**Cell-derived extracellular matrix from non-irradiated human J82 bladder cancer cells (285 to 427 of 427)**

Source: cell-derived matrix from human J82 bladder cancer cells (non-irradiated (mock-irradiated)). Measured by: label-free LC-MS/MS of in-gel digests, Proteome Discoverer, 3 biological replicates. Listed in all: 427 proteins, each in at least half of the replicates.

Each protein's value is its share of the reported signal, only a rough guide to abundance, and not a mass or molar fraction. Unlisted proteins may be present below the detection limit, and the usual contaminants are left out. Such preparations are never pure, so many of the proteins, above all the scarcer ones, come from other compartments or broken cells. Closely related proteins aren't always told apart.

Inositol 1,4,5-trisphosphate-gated calcium channel ITPR2 (ITPR2): 70 ppm, seen in 2 of 3, known location: endoplasmic reticulum and cytoplasmic vesicle; V-type proton ATPase 116 kDa subunit a 3 (TCIRG1): 70 ppm, known location: membrane; Eukaryotic translation initiation factor 3 subunit B (EIF3B): 69 ppm, seen in 2 of 3, known location: cytoplasm and stress granule; Transmembrane protein 50A (TMEM50A): 68 ppm, seen in 2 of 3, known location: membrane; Leukocyte surface antigen CD47 (CD47): 68 ppm, known location: cell membrane; Endoplasmic reticulum chaperone BiP (HSPA5): 68 ppm, known location: endoplasmic reticulum and melanosome; Eukaryotic translation initiation factor 3 subunit E (EIF3E): 68 ppm, seen in 2 of 3, known location: cytoplasm and nucleus; Small ribosomal subunit protein eS24 (RPS24): 67 ppm, seen in 2 of 3, known location: cytoplasm and nucleus; Probable ATP-dependent RNA helicase DDX27 (DDX27): 66 ppm, known location: nucleus and nucleolus; Transforming growth factor beta-1 proprotein (TGFB1): 65 ppm, seen in 2 of 3, known location: secreted and extracellular space; RIPOR family member 3 (RIPOR3): 59 ppm; Clusterin (CLU): 59 ppm, seen in 2 of 3, known location: secreted and cytoplasm; Reticulon-4 (RTN4): 57 ppm, known location: endoplasmic reticulum and cell membrane; Ras-related protein Rab-7a (RAB7A): 56 ppm, known location: cytoplasmic vesicle and phagosome membrane; F-actin-capping protein subunit beta (CAPZB): 56 ppm, known location: cytoplasm and cytoskeleton; 60 kDa heat shock protein, mitochondrial (HSPD1): 54 ppm, known location: mitochondrion; Probable ATP-dependent RNA helicase DDX56 (DDX56): 54 ppm, known location: nucleus and nucleolus; Gremlin-2 (GREM2): 53 ppm, known location: secreted; Supervillin (SVIL): 51 ppm, known location: cell membrane and cytoplasm; Coagulation factor X (F10): 49 ppm, known location: secreted; Tropomyosin alpha-4 chain (TPM4): 48 ppm, seen in 2 of 3, known location: cytoplasm and cytoskeleton; NHP2-like protein 1 (SNU13): 47 ppm, known location: nucleus and nucleolus; Isochorismatase domain-containing protein 1 (ISOC1): 46 ppm, seen in 2 of 3; Tripeptidyl-peptidase 2 (TPP2): 46 ppm, seen in 2 of 3, known location: cytoplasm and nucleus; Cytoskeleton-associated protein 4 (CKAP4): 46 ppm, known location: endoplasmic reticulum and cell membrane; Protein S100-A6 (S100A6): 45 ppm, seen in 2 of 3, known location: nucleus and cytoplasm; Peroxisomal 2,4-dienoyl-CoA reductase [(3E)-enoyl-CoA-producing] (DECR2): 44 ppm, seen in 2 of 3, known location: peroxisome; Eukaryotic translation initiation factor 2 subunit 2 (EIF2S2): 43 ppm, known location: cytoplasm and cytosol.
Dihydropyrimidinase-related protein 2 (DPYSL2): 43 ppm, seen in 2 of 3, known location: cytoplasm and cytosol; Caveolin-1 (CAV1): 42 ppm, known location: Golgi and cell membrane; Ras-related protein Rab-14 (RAB14): 41 ppm, known location: recycling endosome and early endosome membrane; Large ribosomal subunit protein eL13 (RPL13): 40 ppm, known location: cytoplasm; Large ribosomal subunit protein uL3 (RPL3): 40 ppm, known location: nucleus and nucleolus; Histone H1.10 (H1-10): 40 ppm, seen in 2 of 3, known location: nucleus and chromosome; Complement C1q tumor necrosis factor-related protein 3 (C1QTNF3): 40 ppm, seen in 2 of 3, known location: secreted; Unconventional myosin-Va (MYO5A): 39 ppm; E3 ubiquitin-protein ligase RNF213 (RNF213): 39 ppm, seen in 2 of 3, known location: cytoplasm and cytosol; Unconventional myosin-Ie (MYO1E): 38 ppm, seen in 2 of 3, known location: cytoplasm and cytoskeleton; Galectin-3-binding protein (LGALS3BP): 38 ppm, known location: secreted and extracellular space; Neutral amino acid transporter B(0) (SLC1A5): 38 ppm, known location: cell membrane and melanosome; Histone H1.3 (H1-3): 38 ppm, seen in 2 of 3, known location: nucleus and chromosome; Prohibitin 1 (PHB1): 37 ppm, known location: mitochondrion and nucleus; T-complex protein 1 subunit alpha (TCP1): 37 ppm, known location: cytoplasm and cytosol; Fermitin family homolog 3 (FERMT3): 36 ppm, seen in 2 of 3, known location: cell projection and podosome; Programmed cell death 6-interacting protein (PDCD6IP): 36 ppm, known location: cytoplasm and cytosol; Small ribosomal subunit protein eS8 (RPS8): 34 ppm, seen in 2 of 3, known location: cytoplasm and membrane; Myoferlin (MYOF): 33 ppm, known location: cell membrane and nucleus; CD44 antigen (CD44): 33 ppm, known location: cell membrane and cell projection; Carboxypeptidase Z (CPZ): 32 ppm, seen in 2 of 3, known location: secreted and extracellular space; Tight junction protein 2 (TJP2): 30 ppm, known location: cell junction and adherens junction; Interleukin-27 subunit beta (EBI3): 30 ppm, known location: secreted; Transketolase (TKT): 30 ppm; Pyrroline-5-carboxylate reductase 3 (PYCR3): 30 ppm, seen in 2 of 3, known location: cytoplasm; F-actin-capping protein subunit alpha-1 (CAPZA1): 29 ppm, seen in 2 of 3, known location: cytoplasm and cytoskeleton; NADH-ubiquinone oxidoreductase 75 kDa subunit, mitochondrial (NDUFS1): 29 ppm, known location: mitochondrion; Large ribosomal subunit protein eL34 (RPL34): 29 ppm, known location: cytoplasm and cytosol.
Antiviral innate immune response receptor RIG-I (RIGI): 29 ppm, known location: cytoplasm and cell projection; Complement C3 (C3): 29 ppm, known location: secreted and cell surface; LIM domain and actin-binding protein 1 (LIMA1): 28 ppm, seen in 2 of 3, known location: cytoplasm and cell junction; Voltage-gated potassium channel subunit beta-2 (KCNAB2): 28 ppm, seen in 2 of 3, known location: cytoplasm and membrane; WD repeat-containing protein 1 (WDR1): 27 ppm, seen in 2 of 3, known location: cytoplasm and cytoskeleton; NAD(P) transhydrogenase, mitochondrial (NNT): 26 ppm, known location: mitochondrion; Tyrosine-protein kinase Lyn (LYN): 26 ppm, known location: cell membrane and nucleus; Neurofibromin (NF1): 25 ppm, known location: nucleus and nucleolus; Septin-9 (SEPTIN9): 24 ppm, known location: cytoplasm and cytoskeleton; Radixin (RDX): 22 ppm, seen in 2 of 3, known location: cell membrane and cytoplasm; Polyadenylate-binding protein 1 (PABPC1): 22 ppm, known location: cytoplasm and stress granule; Integrin alpha-2 (ITGA2): 21 ppm, known location: membrane; Glutamine--fructose-6-phosphate aminotransferase [isomerizing] 1 (GFPT1): 21 ppm, seen in 2 of 3; Large ribosomal subunit protein bL34m (MRPL34): 21 ppm, known location: mitochondrion; Pescadillo homolog (PES1): 21 ppm, known location: nucleus and nucleolus; Eukaryotic translation initiation factor 3 subunit L (EIF3L): 20 ppm, known location: cytoplasm; Prohibitin-2 (PHB2): 19 ppm, known location: mitochondrion and cytoplasm; Retinoic acid-induced protein 3 (GPRC5A): 19 ppm, seen in 2 of 3, known location: cell membrane and cytoplasmic vesicle membrane; Nucleolin (NCL): 19 ppm, known location: nucleus and nucleolus; Adenine phosphoribosyltransferase (APRT): 19 ppm, seen in 2 of 3, known location: cytoplasm; Insulin-like growth factor-binding protein 2 (IGFBP2): 18 ppm, seen in 2 of 3, known location: secreted; ATP-dependent RNA helicase DHX15 (DHX15): 18 ppm, known location: nucleus and nucleolus; AP-2 complex subunit alpha-1 (AP2A1): 18 ppm, seen in 2 of 3, known location: cell membrane and membrane; Dolichyl-diphosphooligosaccharide--protein glycosyltransferase subunit STT3A (STT3A): 17 ppm, seen in 2 of 3, known location: endoplasmic reticulum; GTPase NRas (NRAS): 17 ppm, known location: cell membrane and Golgi; Actin-related protein 3 (ACTR3): 17 ppm, known location: cytoplasm and cytoskeleton; Sorting and assembly machinery component 50 homolog (SAMM50): 17 ppm, seen in 2 of 3, known location: mitochondrion and cytoplasm; ATP synthase F(1) complex subunit gamma, mitochondrial (ATP5F1C): 17 ppm, seen in 2 of 3, known location: mitochondrion.
Protein flightless-1 homolog (FLII): 17 ppm, known location: nucleus and cytoplasm; Ras-related protein R-Ras (RRAS): 16 ppm, seen in 2 of 3, known location: cell membrane; General transcription factor II-I (GTF2I): 16 ppm, known location: cytoplasm and nucleus; Angiopoietin-related protein 4 (ANGPTL4): 16 ppm, seen in 2 of 3, known location: secreted and extracellular space; Spectrin beta chain, non-erythrocytic 1 (SPTBN1): 16 ppm, seen in 2 of 3, known location: cytoplasm and cytoskeleton; Clathrin heavy chain 1 (CLTC): 16 ppm, known location: cytoplasmic vesicle membrane and membrane; Protein Wnt-7b (WNT7B): 16 ppm, seen in 2 of 3, known location: secreted and extracellular space; Endoplasmin (HSP90B1): 16 ppm, seen in 2 of 3, known location: endoplasmic reticulum and sarcoplasmic reticulum lumen; Phosphoglucomutase-1 (PGM1): 16 ppm, seen in 2 of 3, known location: cytoplasm; Fructose-bisphosphate aldolase A (ALDOA): 16 ppm, known location: cytoplasm and myofibril; Palmitoyltransferase ZDHHC5 (ZDHHC5): 15 ppm, known location: cell membrane and synapse; Calnexin (CANX): 15 ppm, known location: endoplasmic reticulum and mitochondrion; Eukaryotic translation elongation factor 1 epsilon-1 (EEF1E1): 15 ppm, seen in 2 of 3, known location: cytoplasm and cytosol; Transmembrane 9 superfamily member 3 (TM9SF3): 14 ppm, seen in 2 of 3, known location: membrane; RNA-binding protein Raly (RALY): 14 ppm, seen in 2 of 3, known location: nucleus; Guanine nucleotide-binding protein G(I)/G(S)/G(O) subunit gamma-12 (GNG12): 14 ppm, seen in 2 of 3, known location: cell membrane; Leucine zipper protein 1 (LUZP1): 14 ppm, seen in 2 of 3, known location: cytoplasm and cytoskeleton; Aspartyl/asparaginyl beta-hydroxylase (ASPH): 13 ppm, known location: endoplasmic reticulum and sarcoplasmic reticulum membrane; 2'-5'-oligoadenylate synthase 3 (OAS3): 13 ppm, seen in 2 of 3, known location: cytoplasm and nucleus; Fatty acid synthase (FASN): 13 ppm, seen in 2 of 3, known location: cytoplasm and melanosome; Heterogeneous nuclear ribonucleoprotein K (HNRNPK): 13 ppm, known location: cytoplasm and nucleus; MICOS complex subunit MIC19 (CHCHD3): 12 ppm, seen in 2 of 3, known location: mitochondrion and cytoplasm; Coatomer subunit beta' (COPB2): 12 ppm, seen in 2 of 3, known location: cytoplasm and cytosol; Pre-mRNA-processing factor 19 (PRPF19): 12 ppm, seen in 2 of 3, known location: nucleus and nucleoplasm; Nidogen-1 (NID1): 12 ppm, known location: secreted and extracellular space; Glia-derived nexin (SERPINE2): 11 ppm, seen in 2 of 3, known location: secreted and extracellular space; Mitochondrial inner membrane m-AAA protease component AFG3L2 (AFG3L2): 11 ppm, seen in 2 of 3, known location: mitochondrion; Carboxypeptidase N catalytic chain (CPN1): 11 ppm, known location: secreted and extracellular space.
Alpha-actinin-4 (ACTN4): 11 ppm, seen in 2 of 3, known location: nucleus and cytoplasm; DDB1- and CUL4-associated factor 13 (DCAF13): 11 ppm, seen in 2 of 3, known location: nucleus and nucleolus; Polyadenylate-binding protein 4 (PABPC4): 11 ppm, seen in 2 of 3, known location: cytoplasm; V-type proton ATPase 16 kDa proteolipid subunit c (ATP6V0C): 11 ppm, known location: cytoplasmic vesicle and clathrin-coated vesicle membrane; Serine/arginine-rich splicing factor 3 (SRSF3): 10 ppm, seen in 2 of 3, known location: nucleus and cytoplasm; ADP-ribosylation factor 6 (ARF6): 9.9 ppm, seen in 2 of 3, known location: cytoplasm and cytosol; Glyceraldehyde-3-phosphate dehydrogenase, testis-specific (GAPDHS): 9.4 ppm, seen in 2 of 3, known location: cytoplasm; STE20-like serine/threonine-protein kinase (SLK): 9.4 ppm, seen in 2 of 3, known location: cytoplasm; Annexin A1 (ANXA1): 9.2 ppm, seen in 2 of 3, known location: nucleus and cytoplasm; RNA-splicing ligase RtcB homolog (RTCB): 9.1 ppm, seen in 2 of 3, known location: nucleus and cytoplasm; ADP-ribosylation factor 5 (ARF5): 8.2 ppm, known location: Golgi and cytoplasm; T-complex protein 1 subunit zeta (CCT6A): 8 ppm, known location: cytoplasm; Peptidyl-prolyl cis-trans isomerase B (PPIB): 7.6 ppm, seen in 2 of 3, known location: virion and endoplasmic reticulum; Small ribosomal subunit protein uS15m (MRPS15): 7.2 ppm, seen in 2 of 3, known location: mitochondrion; Tropomyosin alpha-3 chain (TPM3): 7.2 ppm, seen in 2 of 3, known location: cytoplasm and cytoskeleton; Cytochrome b-c1 complex subunit 1, mitochondrial (UQCRC1): 6.8 ppm, seen in 2 of 3, known location: mitochondrion; Ras GTPase-activating protein-binding protein 1 (G3BP1): 6.6 ppm, seen in 2 of 3, known location: cytoplasm and cytosol; Catenin delta-1 (CTNND1): 6.4 ppm, seen in 2 of 3, known location: cell junction and adherens junction; Constitutive coactivator of PPAR-gamma-like protein 1 (FAM120A): 5.8 ppm, seen in 2 of 3, known location: cytoplasm and cell membrane; AP-2 complex subunit beta (AP2B1): 5.5 ppm, seen in 2 of 3, known location: cell membrane and membrane; T-complex protein 1 subunit epsilon (CCT5): 5.3 ppm, known location: cytoplasm and cytoskeleton; Eukaryotic translation initiation factor 3 subunit A (EIF3A): 5.2 ppm, seen in 2 of 3, known location: cytoplasm; Microtubule-associated protein 4 (MAP4): 4.7 ppm, seen in 2 of 3, known location: cytoplasm and cytoskeleton; Sarcoplasmic/endoplasmic reticulum calcium ATPase 2 (ATP2A2): 4.4 ppm, seen in 2 of 3, known location: endoplasmic reticulum and sarcoplasmic reticulum membrane; Solute carrier family 12 member 2 (SLC12A2): 3.9 ppm, seen in 2 of 3, known location: basolateral cell membrane; Collagen alpha-1(VII) chain (COL7A1): 3.4 ppm, seen in 2 of 3, known location: secreted and extracellular space; Emerin (EMD): 2.8 ppm, seen in 2 of 3, known location: nucleus; Heterogeneous nuclear ribonucleoprotein F (HNRNPF): 2.7 ppm, seen in 2 of 3, known location: nucleus and nucleoplasm.
C-X-C motif chemokine 2 (CXCL2): 2.7 ppm, seen in 2 of 3, known location: secreted; Tubulin beta-6 chain (TUBB6): 2.5 ppm, seen in 2 of 3, known location: cytoplasm and cytoskeleton; NHS-like protein 3 (NHSL3): 2 ppm, seen in 2 of 3.